== twf2 (Twinfilin-2) in Danio rerio ==

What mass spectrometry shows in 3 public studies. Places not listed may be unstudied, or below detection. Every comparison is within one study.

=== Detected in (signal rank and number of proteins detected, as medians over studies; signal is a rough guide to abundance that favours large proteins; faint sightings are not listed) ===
- embryo: #1600 of 7700 (1 study)
- larval trunk: #1800 of 5700 (1 study)
- larva: #2800 of 6000 (1 study)

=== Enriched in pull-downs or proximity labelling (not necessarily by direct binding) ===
- AHA-labeled (4 mM, 48 h) vs unlabeled control, in BONCAT (DBCO-agarose click) pull-downs from whole zebrafish larvae: 9.7-fold (n=3)